== Zea mays GRF2, 14-3-3-like protein GF14-12 ==

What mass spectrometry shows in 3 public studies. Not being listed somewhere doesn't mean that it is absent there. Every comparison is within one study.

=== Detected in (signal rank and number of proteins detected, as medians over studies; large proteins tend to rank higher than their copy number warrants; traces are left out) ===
- embryo | #270 of 1700 (1 study)
- callus | #570 of 1400 (1 study)

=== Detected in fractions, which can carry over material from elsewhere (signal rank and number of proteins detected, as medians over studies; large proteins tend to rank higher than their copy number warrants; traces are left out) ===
- root apoplast, apoplastic fluid | #7 of 1200 (1 study)
- leaf, depleted of abundant proteins | #100 of 2100 (1 study)

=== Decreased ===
- callus induced from immature embryo (one month) vs immature embryo — callus induced in culture from immature zygotic embryos of maize Tuxpeño VS-535 vs immature zygotic embryos of maize Tuxpeño VS-535 — 2-fold (n=3)
- callus induced from mature embryo (one month) vs mature embryo — callus induced in culture from mature zygotic embryos of maize Tuxpeño VS-535 vs mature zygotic embryos of maize Tuxpeño VS-535 — 3.3-fold (n=3)